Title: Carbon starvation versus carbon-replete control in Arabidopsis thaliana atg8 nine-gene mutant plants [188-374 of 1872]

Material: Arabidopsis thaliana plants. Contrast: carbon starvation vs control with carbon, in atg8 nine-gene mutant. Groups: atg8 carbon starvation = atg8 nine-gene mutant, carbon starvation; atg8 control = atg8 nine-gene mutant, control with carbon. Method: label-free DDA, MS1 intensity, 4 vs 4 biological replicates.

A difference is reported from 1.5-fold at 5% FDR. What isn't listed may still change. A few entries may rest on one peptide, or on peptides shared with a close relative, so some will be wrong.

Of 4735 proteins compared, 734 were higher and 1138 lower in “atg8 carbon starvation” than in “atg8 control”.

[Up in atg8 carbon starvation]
  RFS2 – Probable galactinol--sucrose galactosyltransferase 2 — 8×
  LIR1 – Light-regulated protein 1, chloroplastic — 7.9×
  BCE2 – Lipoamide acyltransferase component of branched-chain alpha-keto acid dehydrogenase complex, mitochondrial — 7.9×
  ETFQO – Electron transfer flavoprotein-ubiquinone oxidoreductase, mitochondrial — 7.9×
  At2g10615 – Uncharacterized protein — 7.7×
  TPS11 – Probable alpha,alpha-trehalose-phosphate synthase [UDP-forming] 11 — 7.7×
  CCD8 – Carotenoid cleavage dioxygenase 8, chloroplastic — 7.5×
  At3g05730 – Defensin-like protein 205 — 7.3×
  At5g40690 – AT5G40690 protein — 7.1×
  KTI4 – Kunitz trypsin inhibitor 4 — 7.1×
  BXL1 – Beta-D-xylosidase 1 — 7×
  PPDK – Pyruvate, phosphate dikinase 1, chloroplastic — 6.8×
  KOC1 – Protein KINASE OF THE OUTER CHLOROPLAST MEMBRANE 1 — 6.7×
  XRN4 – 5'-3' exoribonuclease 4 — 6.4×
  At4g01870 – TolB protein-like protein — 6.4×
  UGT85A1 – UDP-glycosyltransferase 85A1 — 6.4×
  UGE1 – Bifunctional UDP-glucose 4-epimerase and UDP-xylose 4-epimerase 1 — 6.2×
  At1g26320 – Zinc-binding dehydrogenase family protein — 6.2×
  TPS8 – Probable alpha,alpha-trehalose-phosphate synthase [UDP-forming] 8 — 6.2×
  At2g04690 – Pyridoxamine 5'-phosphate oxidase family protein — 6.1×
  ACT9 – Putative actin-9 — 6.1×
  At3g53040 – Late embryogenesis abundant protein At3g53040 — 6×
  At3g51000 – soluble epoxide hydrolase — 6×
  At4g15610 – CASP-like protein 1D1 — 6×
  PPA3 – Soluble inorganic pyrophosphatase 3 — 5.9×
  AT3G49490.1 — 5.7×
  At5g52700 – Copper transport protein family — 5.7×
  AT5G47860.1 — 5.7×
  SCPL8 – Serine carboxypeptidase-like 8 — 5.6×
  LIGB – Extradiol ring-cleavage dioxygenase — 5.6×
  ALDH7B4 – Aldehyde dehydrogenase family 7 member B4 — 5.5×
  NRPB9B – DNA-directed RNA polymerases II, IV and V subunit 9B — 5.4×
  XYLA – Xylose isomerase — 5.4×
  At5g24490 – 30S ribosomal protein — 5.3×
  At5g01670 – At5g01670 — 5.3×
  GAT1_2.1 – Putative glutamine amidotransferase GAT1_2.1 — 5.2×
  DPL1 – Sphingosine-1-phosphate lyase — 5.2×
  GLY3 – Persulfide dioxygenase ETHE1 homolog, mitochondrial — 5.1×
  HMT3 – Homocysteine S-methyltransferase 3 — 5×
  HPD – 4-hydroxyphenylpyruvate dioxygenase — 5×
  RGTB2 – Geranylgeranyl transferase type-2 subunit beta 2 — 4.9×
  GSDA – Guanosine deaminase — 4.8×
  XK1 – D-ribulose kinase — 4.8×
  ATG7 – Ubiquitin-like modifier-activating enzyme atg7 — 4.7×
  At5g26130 – Pathogenesis-related protein 1 — 4.7×
  PGL4 – Probable 6-phosphogluconolactonase 4 — 4.6×
  CLPD – Chaperone protein ClpD, chloroplastic — 4.6×
  At1g07700 – Thioredoxin-like 4, chloroplastic — 4.6×
  At3g07680 – Transmembrane emp24 domain-containing protein p24beta2 — 4.6×
  At5g11330 – FAD-binding domain-containing protein — 4.5×
  ICL – Isocitrate lyase — 4.5×
  UGT71C3 – UDP-glycosyltransferase 71C3 — 4.5×
  BGLU16 – Beta-glucosidase 16 — 4.4×
  RD21A – Cysteine proteinase RD21A — 4.4×
  GASA7 – Gibberellin-regulated protein 7 — 4.4×
  At5g58800 – Probable NAD(P)H dehydrogenase (quinone) FQR1-like 3 — 4.4×
  RD21C – Probable cysteine protease RD21C — 4.3×
  MIOX2 – Inositol oxygenase 2 — 4.3×
  At5g18630 – Alpha/beta-Hydrolases superfamily protein — 4.3×
  MSR2 – Protein MANNAN SYNTHESIS-RELATED 2 — 4.3×
  ARP7 – Actin-related protein 7 — 4.2×
  AT3G23760.1 – Transferring glycosyl group transferase — 4.2×
  MCCB – Methylcrotonoyl-CoA carboxylase beta chain, mitochondrial — 4.1×
  AT3G27160.1 – GLUCOSE HYPERSENSITIVE 1, LOW PHOTOSYNTHETIC EFFICIENCY2 — 4.1×
  GCD1 – Small ribosomal subunit protein mS75 — 4.1×
  DHNAT1 – 1,4-dihydroxy-2-naphthoyl-CoA thioesterase 1 — 4×
  SDH – Sorbitol dehydrogenase — 4×
  VPS29 – Vacuolar protein sorting-associated protein 29 — 4×
  HSPRO2 – Nematode resistance protein-like HSPRO2 — 4×
  FER1 – Ferritin-1, chloroplastic — 3.9×
  TPS10 – Probable alpha,alpha-trehalose-phosphate synthase [UDP-forming] 10 — 3.9×

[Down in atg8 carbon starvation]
  At1g77330 – 1-aminocyclopropane-1-carboxylate oxidase 5 — 13×
  At3g12080 – embryo defective 2738 — 13×
  At3g63540 – Thylakoid lumenal 19 kDa protein, chloroplastic — 13×
  OEP37 – Outer envelope pore protein 37, chloroplastic — 13×
  At3g20230 – Ribosomal L18p/L5e family protein — 12×
  RH7 – DEAD-box ATP-dependent RNA helicase 7 — 12×
  LHCB4.1 – Chlorophyll a-b binding protein CP29.1, chloroplastic — 11×
  MAM1 – Methylthioalkylmalate synthase 1, chloroplastic — 11×
  At1g33680 – KH domain-containing protein — 11×
  At1g30230 – Elongation factor 1-delta 1 — 11×
  PIFI – Protein POST-ILLUMINATION CHLOROPHYLL FLUORESCENCE INCREASE, chloroplastic — 10×
  REC1 – Protein REDUCED CHLOROPLAST COVERAGE 1 — 10×
  At2g18510 – EMBRYO DEFECTIVE 2444 — 9.8×
  MOS4 – Pre-mRNA-splicing factor SPF27 homolog — 9.6×
  At2g26200 – tRNA methyltransferase 140a — 9.6×
  At2g32600 – At2g32600/T26B15.16 — 9.5×
  CESA3 – Cellulose synthase A catalytic subunit 3 [UDP-forming] — 9.1×
  LCY1 – Lycopene beta cyclase, chloroplastic — 9.1×
  CRD1 – Magnesium-protoporphyrin IX monomethyl ester [oxidative] cyclase, chloroplastic — 9×
  SCYL2B – SCY1-like protein 2 B — 9×
  petD – Cytochrome b6-f complex subunit 4 — 8.8×
  TOC33 – Translocase of chloroplast 33, chloroplastic — 8.5×
  At3g18390 – embryo defective 1865 — 8.5×
  AIH – Agmatine deiminase — 8.3×
  AT3G04260.1 – plastid transcriptionally active 3, PIGMENT DEFECTIVE 324 — 8.3×
  At2g31240 – Putative kinesin light chain — 8×
  U2A' – U2 small nuclear ribonucleoprotein A' — 7.9×
  XCP1 – Cysteine protease XCP1 — 7.9×
  At1g04140 – Transducin family protein / WD-40 repeat family protein — 7.8×
  PAL2 – Phenylalanine ammonia-lyase 2 — 7.8×
  AT3G11450.1 – ZUOTIN-RELATED FACTOR 1a, gonidialess A/Zuotin related factor A1 — 7.8×
  IPS1 – Inositol-3-phosphate synthase isozyme 1 — 7.7×
  NUCL1 – Nucleolin 1 — 7.6×
  At3g27180 – At3g27180 — 7.5×
  CAX1 – Vacuolar cation/proton exchanger 1 — 7.5×
  At3g07810 – Putative RNA-binding protein — 7.5×
  ECT2 – YTH domain-containing protein ECT2 — 7.5×
  RBG4 – Glycine-rich RNA-binding protein 4, mitochondrial — 7.4×
  PPD1 – PsbP domain-containing protein 1, chloroplastic — 7.3×
  RHON1 – Rho-N domain-containing protein 1, chloroplastic — 7.2×
  MOS11 – Protein MODIFIER OF SNC1 11 — 7.1×
  FMT – Clustered mitochondria protein — 7.1×
  KIN14B – Kinesin-like protein KIN-14B — 7.1×
  At3g59630 – 2-(3-amino-3-carboxypropyl)histidine synthase subunit 2 — 7.1×
  NOB1 – RNA-binding NOB1-like protein — 7×
  GLL23 – Inactive GDSL esterase/lipase-like protein 23 — 7×
  At1g15730 – At1g15730/F7H2_7 — 6.9×
  PSBQ2 – Oxygen-evolving enhancer protein 3-2, chloroplastic — 6.8×
  At1g21660 – AT1G21660 protein — 6.8×
  At5g27560 – DUF1995 domain protein, putative (DUF1995) — 6.7×
  ACT12 – Actin-12 — 6.7×
  DCR – BAHD acyltransferase DCR — 6.6×
  At1g57720 – Probable elongation factor 1-gamma 2 — 6.6×
  LHCA3 – Photosystem I chlorophyll a/b-binding protein 3-1, chloroplastic — 6.6×
  At1g29350 – RNA polymerase II degradation factor-like protein (DUF1296) — 6.6×
  PSA3 – Photosystem I assembly factor PSA3, chloroplastic — 6.5×
  At5g52970 – Thylakoid lumenal 15.0 kDa protein 2, chloroplastic — 6.5×
  PSAF – Photosystem I reaction center subunit III, chloroplastic — 6.5×
  AGP31 – Non-classical arabinogalactan protein 31 — 6.5×
  At3g15410 – Leucine-rich repeat (LRR) family protein — 6.5×
  WDL5 – Protein WVD2-like 5 — 6.4×
  At5g64180 – Tropomyosin — 6.4×
  LHCA4 – Chlorophyll a-b binding protein 4, chloroplastic — 6.4×
  ABCF3 – ABC transporter F family member 3 — 6.3×
  CP29A – 29 kDa ribonucleoprotein, chloroplastic — 6.3×
  PRMT3 – Probable protein arginine N-methyltransferase 3 — 6.2×
  At1g56110 – homolog of nucleolar protein NOP56 — 6.2×
  PSAE2 – Photosystem I reaction center subunit IV B, chloroplastic — 6.2×
  At5g46580 – Pentatricopeptide repeat-containing protein At5g46580, chloroplastic — 6.1×
  LHCA2 – Photosystem I chlorophyll a/b-binding protein 2, chloroplastic — 6.1×
  At2g42320 – Uncharacterized protein At2g42320 — 6×

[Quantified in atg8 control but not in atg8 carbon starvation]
  MCM3 – DNA replication licensing factor MCM3 — 4/4 replicates
  SBT2.6 – Subtilisin-like protease SBT2.6 — 4/4 replicates
  CDC5 – Cell division cycle 5-like protein — 4/4 replicates
  NAGS2 – Probable amino-acid acetyltransferase NAGS2, chloroplastic — 4/4 replicates
  MRL1 – Pentatricopeptide repeat-containing protein MRL1, chloroplastic — 4/4 replicates
  FKBP53 – Peptidyl-prolyl cis-trans isomerase FKBP53 — 4/4 replicates
  ACL5 – Thermospermine synthase ACAULIS5 — 4/4 replicates
  CRRSP55 – Cysteine-rich repeat secretory protein 55 — 4/4 replicates
  At5g38640 – Translation initiation factor eIF2B subunit delta — 4/4 replicates
  PIN3 – Auxin efflux carrier component 3 — 4/4 replicates
  SMT3 – 24-methylenesterol C-methyltransferase 3 — 4/4 replicates
  At2g07360 – TPLATE-associated SH3 domain containing protein — 4/4 replicates
  CYP81F4 – Cytochrome P450 81F4 — 4/4 replicates
  PRORP1 – Proteinaceous RNase P 1, chloroplastic/mitochondrial — 4/4 replicates
  ATAB2 – Protein TAB2 homolog, chloroplastic — 4/4 replicates
  At5g14720 – MITOGEN-ACTIVATED PROTEIN KINASE KINASE KINASE KINASE4, TARGET OF TEMPERATURE3 — 4/4 replicates
  GRP3 – Glycine-rich protein 3 — 4/4 replicates
  At3g03590 – DM2 domain-containing protein — 4/4 replicates
  ARC5 – Dynamin-like protein ARC5 — 4/4 replicates
  At1g16810 – (thale cress) hypothetical protein — 4/4 replicates
  At5g40830 – INCREASED CAMBIAL ACTIVITY — 4/4 replicates
  FTSH11 – ATP-dependent zinc metalloprotease FTSH 11, chloroplastic/mitochondrial — 4/4 replicates
  MON1 – Vacuolar fusion protein MON1 homolog — 4/4 replicates
  At5g59480 – Putative ripening-related protein-like — 4/4 replicates
  SBT1.6 – Subtilisin-like protease SBT1.6 — 4/4 replicates
  AT1G19740.1 – Lon domain-containing protein 1 — 4/4 replicates
  At5g27670 – Probable histone H2A.5 — 4/4 replicates
  TMK1 – Receptor protein kinase TMK1 — 4/4 replicates
  IWS1 – Protein IWS1 homolog 1 — 4/4 replicates
  At2g27290 – At2g27290 — 4/4 replicates
  SEC8 – Exocyst complex component SEC8 — 4/4 replicates
  ADS2 – Delta-9 acyl-lipid desaturase 2 — 4/4 replicates
  AT3G56630.1 – cytochrome P450, family 94, subfamily D, polypeptide 2 — 4/4 replicates
  MSSP1 – Monosaccharide-sensing protein 1 — 4/4 replicates
  SMG7 – Nonsense-mediated mRNA decay factor SMG7 — 4/4 replicates
  At3g29240 – AT3g29240/MXO21_9 — 4/4 replicates
  At1g16270 – B4 Raf-like protein kinase — 4/4 replicates
  CALS8 – Putative callose synthase 8 — 4/4 replicates
  At1g72090 – Threonylcarbamoyladenosine tRNA methylthiotransferase — 4/4 replicates
  FUC95A – Alpha-L-fucosidase 2 — 4/4 replicates
  At1g73460 – plant-specific dual-specificity tyrosine phosphorylation-regulated kinase 2A — 4/4 replicates
  At1g58110 – Basic-leucine zipper (BZIP) transcription factor family protein — 4/4 replicates
  At5g52882 – AT5G52882 protein — 4/4 replicates
  At4g01290 – Conserved Binding of eIF4E 1 — 4/4 replicates
  At5g19151 – Uncharacterized protein — 4/4 replicates